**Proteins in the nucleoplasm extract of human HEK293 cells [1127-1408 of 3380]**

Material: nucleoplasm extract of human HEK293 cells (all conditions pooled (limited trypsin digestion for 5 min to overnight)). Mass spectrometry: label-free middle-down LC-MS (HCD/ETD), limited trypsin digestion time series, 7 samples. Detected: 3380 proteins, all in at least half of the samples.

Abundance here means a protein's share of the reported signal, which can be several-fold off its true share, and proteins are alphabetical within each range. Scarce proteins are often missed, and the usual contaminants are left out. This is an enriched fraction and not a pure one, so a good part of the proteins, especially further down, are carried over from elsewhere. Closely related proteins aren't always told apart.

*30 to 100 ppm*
- AARS1
- AATF
- ABCE1
- ACADSB
- ACAT2
- ACOT1
- ACTR2
- ACTR3
- ADD1
- ADD3
- ADH5
- ADPRS
- AGPS
- AKAP8
- ANK3
- AP2A2
- ASPH
- ATAD1
- ATP2B1
- ATP6V1B2
- ATP6V1G1
- AURKB
- BANF1
- BCAP31
- BCKDHA
- BTF3L4
- BUD13
- BUD31
- CADM1
- CAPRIN1
- CCDC124
- CCDC51
- CCDC86
- CDK11B
- CDK12
- CENPV
- CHAF1B
- CHD1L
- CHD3
- CISD1
- CISD2
- CLIC4
- CLTB
- CMC1
- COPB2
- CPT2
- CSNK2A1/CSNK2A3
- CSRP2
- CTPS1
- CTSD
- DAP3
- DCAF13
- DCTPP1
- DDB1
- DDT/DDTL
- DDX10
- DDX24
- DDX6
- DECR1
- DENR
- DHTKD1
- DHX16
- DIDO1
- DNAJA1
- DNAJC19
- DNAJC7
- DPYSL2
- DSP
- DYNLL1
- EDC4
- EIF3E
- ELOC
- EMG1
- EXOSC1
- EXOSC5
- EXOSC8
- FAM98B
- FARSA
- FSCN1
- FYTTD1
- GAR1
- GARS1
- GLDC
- GLUL
- GNAI3
- GNAS
- GPKOW
- GTF2F2
- GTF3C1
- GTF3C4
- H1-3
- HEATR1
- HMGA2
- HNRNPLL
- HSPB1
- IARS1
- IDH3G
- IGF2BP2
- ILKAP
- INCENP
- IPO5
- ISOC2
- IVD
- IWS1
- JPT2
- KARS1
- KAT7
- KDM1A
- KHDRBS3
- KIF2C
- KIFC1
- KNOP1
- KPNA1
- KPNA4
- LAMC1
- LAMTOR1
- LAMTOR3
- LARP7
- LARS1
- LEMD3
- LMAN1
- LMO7
- LRRC47
- LRWD1
- LSM12
- LSM3
- LSM6
- LTA4H
- MACROD1
- MACROH2A2
- MAP1B
- MARCKS
- MARS1
- MAT2A
- MDN1
- ME2
- MMGT1
- MMTAG2
- MMUT
- MRPL1
- MRPL12
- MRPL13
- MRPL17
- MRPL24
- MRPL27
- MRPL28
- MRPL40
- MRPL55
- MRPL9
- MRPS10
- MRPS16
- MRPS18A
- MRPS2
- MRPS27
- MRPS30
- MRPS35
- MRPS7
- MTPN
- MYL12B/MYL9
- MYO5B
- NAA10
- NAA50
- NAXE
- NCBP1
- NCLN
- NCOR1
- NDUFA9
- NDUFAF3
- NDUFS2
- NDUFS4
- NDUFS5
- NDUFS8
- NGDN
- NIPBL
- NIPSNAP2
- NPLOC4
- NRAS
- NSUN2
- NUDT5
- NUP54
- NUP88
- PABPC4
- PFDN2
- PGD
- PGLS
- PGM1
- PGRMC1
- PHF23
- PKN2
- POLE3
- POLR1A
- POLR1E
- POLR1G
- POLR2E
- PPIH
- PPP1CB
- PPP1CC
- PPP1R10
- PPP2CA/PPP2CB
- PPWD1
- PRCC
- PSMC4
- PTCD3
- PTK7
- QARS1
- RACGAP1
- RARS1
- RCN1
- RDX
- REXO4
- RFC2
- RING1
- RO60
- RPA2
- RRP8
- RSF1
- RSL24D1
- RTRAF
- SARS1
- SARS2
- SBDS
- SCAF1
- SCFD1
- SCML2
- SCP2
- SEPTIN9
- SIN3A
- SKIC8
- SLC25A11
- SLC25A13
- SNRPA
- SNX2
- SNX3
- SP1
- SPTBN2
- SRP54
- SRP68
- STAU1
- STRBP
- STX4
- SUN2
- SUPT4H1
- SUZ12
- SYNE1
- TBL2
- TES
- TFCP2
- TFRC
- THOC1
- TIAL1
- TIMM8A
- TIMM8B
- TMA16
- TOMM20
- TPM4
- TPP1
- TRIR
- TXN2
- TXNDC12
- TXNDC17
- UACA
- UBAP2L
- UBE2I
- UBE2N
- UBE2V2
- UFL1
- UHRF1
- UPF3B
- USP10
- VAMP3
- VARS1
- VAT1
- VDAC3
- WARS1
- WDR5
- WDR82
- XPC
- YTHDF2
- ZC3HAV1
- ZCCHC17
- ZNF24
- ZNF598